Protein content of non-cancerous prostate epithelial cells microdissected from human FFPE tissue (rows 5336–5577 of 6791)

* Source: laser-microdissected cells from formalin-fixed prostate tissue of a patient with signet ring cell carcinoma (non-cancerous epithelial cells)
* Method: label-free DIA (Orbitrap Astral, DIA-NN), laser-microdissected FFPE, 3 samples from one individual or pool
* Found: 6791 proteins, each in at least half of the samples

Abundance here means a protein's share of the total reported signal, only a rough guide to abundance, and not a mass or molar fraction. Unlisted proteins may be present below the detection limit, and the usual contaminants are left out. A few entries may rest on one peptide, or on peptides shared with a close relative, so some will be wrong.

Probable ATP-dependent RNA helicase DDX59 (DDX59): 12 ppm; Vesicle-associated membrane protein 4 (VAMP4): 12 ppm; DNA dC->dU-editing enzyme APOBEC-3B (APOBEC3B): 12 ppm; DDB1- and CUL4-associated factor 13 (DCAF13): 12 ppm; Synaptojanin-2 (SYNJ2): 12 ppm; Nuclear envelope pore membrane protein POM 121C (POM121C): 12 ppm; Dynein light chain Tctex-type 1 (DYNLT1): 12 ppm; Uracil phosphoribosyltransferase homolog (UPRT): 12 ppm; Cell cycle checkpoint protein RAD1 (RAD1): 12 ppm; NLR family member X1 (NLRX1): 12 ppm; Immunoglobulin kappa variable 4-1 (IGKV4-1): 12 ppm; P2X purinoceptor 4 (P2RX4): 12 ppm; Ephrin-B1 (EFNB1): 12 ppm; Nucleoside diphosphate kinase homolog 7 (NME7): 12 ppm; Progranulin (GRN): 12 ppm; Leucine-rich repeat-containing protein 26 (LRRC26): 12 ppm; Anaphase-promoting complex subunit 2 (ANAPC2): 12 ppm; Guanine nucleotide-binding protein G(I)/G(S)/G(O) subunit gamma-11 (GNG11/GNGT1): 12 ppm; Wings apart-like protein homolog (WAPL): 12 ppm; Protein phosphatase 1L (PPM1L): 12 ppm; Transmembrane emp24 domain-containing protein 3 (TMED3): 12 ppm; Deoxycytidine kinase (DCK): 12 ppm; RNA-binding protein 5 (RBM5): 12 ppm; Hematopoietic lineage cell-specific protein (HCLS1): 12 ppm; Receptor-type tyrosine-protein phosphatase eta (PTPRJ): 12 ppm; Interferon-stimulated gene 20 kDa protein (ISG20): 12 ppm; Caspase-8 (CASP8): 12 ppm.
DNA polymerase iota (POLI): 12 ppm; Pseudouridine-5'-phosphatase (PUDP): 12 ppm; COUP transcription factor 2 (NR2F2): 12 ppm; Transcription initiation factor TFIID subunit 6 (TAF6): 12 ppm; DNA ligase 1 (LIG1): 12 ppm; Ubiquinone biosynthesis O-methyltransferase, mitochondrial (COQ3): 12 ppm; TNFAIP3-interacting protein 1 (TNIP1): 12 ppm; Tyrosine-protein kinase SYK (SYK): 12 ppm; ATP-binding cassette sub-family A member 13 (ABCA13): 12 ppm; Lysosomal acid lipase/cholesteryl ester hydrolase (LIPA): 12 ppm; RING-type E3 ubiquitin-protein ligase PPIL2 (PPIL2): 12 ppm; Centrosomal protein of 170 kDa protein B (CEP170B): 12 ppm; RNA binding protein fox-1 homolog 2 (RBFOX2): 12 ppm; TSC22 domain family protein 1 (TSC22D1): 12 ppm; Nucleolar protein 10 (NOL10): 12 ppm; Serine/threonine-protein kinase 11-interacting protein (STK11IP): 12 ppm; Volume-regulated anion channel subunit LRRC8E (LRRC8E): 12 ppm; Transcription initiation factor TFIID subunit 9 (TAF9): 12 ppm; Acyl-coenzyme A thioesterase THEM4 (THEM4): 12 ppm; Cytosolic phospholipase A2 zeta (PLA2G4F): 12 ppm; Ataxin-3 (ATXN3): 12 ppm; Cilia- and flagella-associated protein 410 (CFAP410): 12 ppm; Mitogen-activated protein kinase kinase kinase kinase 5 (MAP4K5): 11 ppm; Integrator complex subunit 4 (INTS4): 11 ppm; Vascular endothelial zinc finger 1 (VEZF1): 11 ppm; ADP-ribosyl cyclase/cyclic ADP-ribose hydrolase 2 (BST1): 11 ppm; Kinesin-like protein KIF3A (KIF3A): 11 ppm.
40-kDa huntingtin-associated protein (F8A1): 11 ppm; Keratinocyte-associated protein 3 (KRTCAP3): 11 ppm; Integrin alpha-5 (ITGA5): 11 ppm; Pre-mRNA cleavage complex 2 protein Pcf11 (PCF11): 11 ppm; Rho GTPase-activating protein 21 (ARHGAP21): 11 ppm; G patch domain-containing protein 1 (GPATCH1): 11 ppm; Immunoglobulin superfamily member 3 (IGSF3): 11 ppm; Cullin-7 (CUL7): 11 ppm; Formin-binding protein 4 (FNBP4): 11 ppm; Protein BUD31 homolog (BUD31): 11 ppm; Ataxin-1-like (ATXN1L): 11 ppm; Cyclin-T1 (CCNT1): 11 ppm; DNA-directed RNA polymerases I, II, and III subunit RPABC2 (POLR2F): 11 ppm; Transcription initiation factor TFIID subunit 7 (TAF7): 11 ppm; Tax1-binding protein 1 (TAX1BP1): 11 ppm; Cysteine and glycine-rich protein 2 (CSRP2): 11 ppm; Intraflagellar transport protein 172 homolog (IFT172): 11 ppm; Carboxyl-terminal PDZ ligand of neuronal nitric oxide synthase protein (NOS1AP): 11 ppm; mRNA export factor GLE1 (GLE1): 11 ppm; Secreted frizzled-related protein 3 (FRZB): 11 ppm; U3 small nucleolar ribonucleoprotein protein MPP10 (MPHOSPH10): 11 ppm; Microsomal glutathione S-transferase 1 (MGST1): 11 ppm; Integral membrane protein 2C (ITM2C): 11 ppm; Regulator of nonsense transcripts 3B (UPF3B): 11 ppm; Mitotic-spindle organizing protein 2B (MZT2B): 11 ppm; Myotubularin-related protein 12 (MTMR12): 11 ppm; 5-taurinomethyluridine-[tRNA] synthase subunit GTPB3, mitochondrial (GTPBP3): 11 ppm.
Sterile alpha motif domain-containing protein 1 (SAMD1): 11 ppm; Zinc fingers and homeoboxes protein 2 (ZHX2): 11 ppm; mRNA-decapping enzyme 1A (DCP1A): 11 ppm; Alpha-ketoglutarate-dependent dioxygenase alkB homolog 4 (ALKBH4): 11 ppm; Supervillin (SVIL): 11 ppm; Hydroxylysine kinase (HYKK): 11 ppm; Acyl-CoA dehydrogenase family member 11 (ACAD11): 11 ppm; Tetraspanin-14 (TSPAN14): 11 ppm; Ganglioside-induced differentiation-associated protein 2 (GDAP2): 11 ppm; Myelin protein zero-like protein 1 (MPZL1): 11 ppm; Dihydroorotate dehydrogenase (quinone), mitochondrial (DHODH): 11 ppm; Glomulin (GLMN): 11 ppm; UDP-glucuronic acid decarboxylase 1 (UXS1): 11 ppm; Palmitoyltransferase ZDHHC5 (ZDHHC5): 11 ppm; Anaphase-promoting complex subunit 5 (ANAPC5): 11 ppm; Small ribosomal subunit protein mS37 (CHCHD1): 11 ppm; F-box only protein 7 (FBXO7): 11 ppm; BH3-interacting domain death agonist (BID): 11 ppm; Protein NEDD1 (NEDD1): 11 ppm; Multivesicular body subunit 12A (MVB12A): 11 ppm; ELKS/Rab6-interacting/CAST family member 1 (ERC1): 11 ppm; Glutamate receptor-interacting protein 1 (GRIP1): 11 ppm; Retinal rod rhodopsin-sensitive cGMP 3',5'-cyclic phosphodiesterase subunit delta (PDE6D): 11 ppm; Roquin-2 (RC3H2): 11 ppm; Protein SCAF11 (SCAF11): 11 ppm; Kinetochore-associated protein DSN1 homolog (DSN1): 11 ppm; Homeobox and leucine zipper protein Homez (HOMEZ): 11 ppm.
Histone deacetylase 2 (HDAC2): 11 ppm; G-protein coupled receptor family C group 5 member B (GPRC5B): 11 ppm; Steryl-sulfatase (STS): 11 ppm; Lethal(2) giant larvae protein homolog 1 (LLGL1): 11 ppm; Threonine--tRNA ligase 2, cytoplasmic (TARS3): 11 ppm; Complement C5 (C5): 11 ppm; TLE family member 5 (TLE5): 11 ppm; Ubiquinol-cytochrome c reductase complex assembly factor 1 (UQCC1): 11 ppm; Transmembrane protein 201 (TMEM201): 11 ppm; Small EDRK-rich factor 2 (SERF2): 11 ppm; Bromodomain-containing protein 1 (BRD1): 11 ppm; Ribosomal oxygenase 2 (RIOX2): 11 ppm; Golgi apparatus membrane protein TVP23 homolog C (TVP23C): 11 ppm; Putative ATP-dependent RNA helicase DHX57 (DHX57): 11 ppm; Tetranectin (CLEC3B): 11 ppm; E3 ubiquitin-protein ligase ARIH2 (ARIH2): 11 ppm; Vacuolar protein sorting-associated protein 41 homolog (VPS41): 11 ppm; High mobility group nucleosome-binding domain-containing protein 5 (HMGN5): 11 ppm; Integrator complex subunit 14 (INTS14): 11 ppm; Anaphase-promoting complex subunit 7 (ANAPC7): 11 ppm; Tudor domain-containing protein 7 (TDRD7): 11 ppm; BUD13 homolog (BUD13): 11 ppm; Receptor-type tyrosine-protein phosphatase S (PTPRS): 11 ppm; Rhotekin (RTKN): 11 ppm; Zinc finger CCCH domain-containing protein 7A (ZC3H7A): 11 ppm; Nestin (NES): 11 ppm; Isoform of P20155, Serine peptidase inhibitor Kazal type 2 (SPINK2): 11 ppm.
Transcription factor JunD (JUND): 11 ppm; PPP2R1A-PPP2R2A-interacting phosphatase regulator 1 (PABIR1): 11 ppm; Protein FAM133B (FAM133B/FAM133A): 11 ppm; Ribosomal RNA-processing protein 8 (RRP8): 11 ppm; Sperm-associated antigen 7 (SPAG7): 11 ppm; Neutral amino acid transporter A (SLC1A4): 11 ppm; Cytospin-A (SPECC1L): 11 ppm; Peroxisomal acyl-coenzyme A oxidase 2 (ACOX2): 11 ppm; Rab effector MyRIP (MYRIP): 11 ppm; WD repeat-containing protein 41 (WDR41): 11 ppm; PHD finger protein 10 (PHF10): 11 ppm; Zinc finger TRAF-type-containing protein 1 (ZFTRAF1): 11 ppm; Galectin-8 (LGALS8): 11 ppm; F-box only protein 21 (FBXO21): 11 ppm; Vesicle transport protein SFT2A (SFT2D1): 11 ppm; Mediator of RNA polymerase II transcription subunit 18 (MED18): 11 ppm; Serine/threonine-protein kinase SIK3 (SIK3): 11 ppm; Tectonin beta-propeller repeat-containing protein 1 (TECPR1): 11 ppm; Aprataxin (APTX): 11 ppm; Protein Smaug homolog 2 (SAMD4B): 11 ppm; Sphingosine-1-phosphate phosphatase 1 (SGPP1): 11 ppm; Transcription initiation factor TFIID subunit 5 (TAF5): 11 ppm; Glucosamine-6-phosphate deaminase 2 (GNPDA2): 11 ppm; Serine/threonine-protein kinase VRK2 (VRK2): 11 ppm; RNA polymerase II-associated protein 1 (RPAP1): 11 ppm; Rap1 GTPase-activating protein 1 (RAP1GAP): 11 ppm; Ribosomal protein S6 kinase beta-1 (RPS6KB1): 11 ppm.
G patch domain-containing protein 8 (GPATCH8): 11 ppm; ATP-dependent DNA helicase DDX31 (DDX31): 11 ppm; Thromboxane-A synthase (TBXAS1): 11 ppm; Alpha/beta hydrolase domain-containing protein 17A (ABHD17A): 11 ppm; Zinc finger C2HC domain-containing protein 1A (ZC2HC1A): 11 ppm; Dihydroxyacetone phosphate acyltransferase (GNPAT): 11 ppm; Uncharacterized protein KIAA1143 (KIAA1143): 11 ppm; Putative GTP-binding protein 6 (GTPBP6): 11 ppm; Ubiquitin conjugation factor E4 B (UBE4B): 11 ppm; Protein LSM14 homolog B (LSM14B): 11 ppm; Pancreatic adenocarcinoma up-regulated factor (ZG16B): 11 ppm; Synaptogyrin-1 (SYNGR1): 11 ppm; 2-5A-dependent ribonuclease (RNASEL): 11 ppm; Glucose-6-phosphatase 3 (G6PC3): 11 ppm; Survival of motor neuron-related-splicing factor 30 (SMNDC1): 11 ppm; Bromodomain-containing protein 9 (BRD9): 11 ppm; Breast cancer anti-estrogen resistance protein 1 (BCAR1): 11 ppm; tRNA endonuclease ANKZF1 (ANKZF1): 11 ppm; Protein PRRC2B (PRRC2B): 11 ppm; Secernin-3 (SCRN3): 11 ppm; Seizure 6-like protein 2 (SEZ6L2): 11 ppm; NAD(P)H oxidoreductase RTN4IP1, mitochondrial (RTN4IP1): 11 ppm; Mitogen-activated protein kinase kinase kinase 6 (MAP3K6): 11 ppm; Pleckstrin homology domain-containing family G member 3 (PLEKHG3): 11 ppm; Inositol polyphosphate 5-phosphatase K (INPP5K): 11 ppm; Stonin-1 (STON1): 11 ppm; Forkhead box protein P1 (FOXP1): 11 ppm.
Probable U3 small nucleolar RNA-associated protein 11 (UTP11): 11 ppm; Liver carboxylesterase 1 (CES1): 11 ppm; Ran-binding protein 6 (RANBP6): 11 ppm; Single-stranded DNA-binding protein 2 (SSBP2/SSBP4/SSBP3): 11 ppm; Nebulin (NEB): 11 ppm; Transmembrane protein 106B (TMEM106B): 11 ppm; RING finger protein unkempt homolog (UNK): 11 ppm; Histone deacetylase 3 (HDAC3): 11 ppm; Spliceosome-associated protein CWC15 homolog (CWC15): 11 ppm; Uncharacterized protein C9orf152 (C9orf152): 11 ppm; Interleukin-1 receptor antagonist protein (IL1RN): 11 ppm; NFATC2-interacting protein (NFATC2IP): 11 ppm; MAU2 chromatid cohesion factor homolog (MAU2): 11 ppm; RNA-binding protein 45 (RBM45): 11 ppm; 7-methylguanosine phosphate-specific 5'-nucleotidase (NT5C3B): 11 ppm; Amyloid beta precursor protein binding family B member 1 (APBB1): 11 ppm; Probable ATP-dependent RNA helicase DHX40 (DHX40): 11 ppm; Cadherin-5 (CDH5): 11 ppm; ER membrane protein complex subunit 9 (EMC9): 10 ppm; tRNA (guanine(10)-N(2))-methyltransferase TRMT11 (TRMT11): 10 ppm; ADAMTS-like protein 1 (ADAMTSL1): 10 ppm; Protein HIRA (HIRA): 10 ppm; Nucleolar pre-ribosomal-associated protein 1 (URB1): 10 ppm; Neuroguidin (NGDN): 10 ppm; Regulator of MON1-CCZ1 complex (RMC1): 10 ppm; Voltage-gated hydrogen channel 1 (HVCN1): 10 ppm; Pleckstrin homology domain-containing family A member 2 (PLEKHA2): 10 ppm.
Membrane-associated guanylate kinase, WW and PDZ domain-containing protein 1 (MAGI1): 10 ppm; Origin recognition complex subunit 4 (ORC4): 10 ppm; DNA-directed RNA polymerase III subunit RPC4 (POLR3D): 10 ppm; Podocan (PODN): 10 ppm; Armadillo-like helical domain-containing protein 3 (ARMH3): 10 ppm; tRNA (34-2'-O)-methyltransferase regulator WDR6 (WDR6): 10 ppm; Complement C1q subcomponent subunit C (C1QC): 10 ppm; GTP-binding protein 10 (GTPBP10): 10 ppm; Protein TASOR (TASOR): 10 ppm; UV radiation resistance-associated gene protein (UVRAG): 10 ppm; AN1-type zinc finger protein 1 (ZFAND1): 10 ppm; Hyccin 2 (HYCC2): 10 ppm; Protein PALS2 (PALS2): 10 ppm; Protein-L-histidine N-pros-methyltransferase (METTL9): 10 ppm; Kinesin-like protein KIF16B (KIF16B): 10 ppm; Uroporphyrinogen-III synthase (Mgu): 10 ppm; F-box/LRR-repeat protein 15 (FBXL15): 10 ppm; Polyisoprenoid diphosphate/phosphate phosphohydrolase PLPP6 (PLPP6): 10 ppm; RING finger and SPRY domain-containing protein 1 (RSPRY1): 10 ppm; Monoglyceride lipase (MGLL): 10 ppm; Cyclin-dependent kinase 4 (CDK4): 10 ppm; Plexin domain-containing protein 2 (PLXDC2): 10 ppm; DNA-directed RNA polymerase III subunit RPC2 (POLR3B): 10 ppm; Dual specificity mitogen-activated protein kinase kinase 5 (MAP2K5): 10 ppm; Glycerol-3-phosphate acyltransferase 4 (GPAT4): 10 ppm; WW domain-containing adapter protein with coiled-coil (WAC): 10 ppm.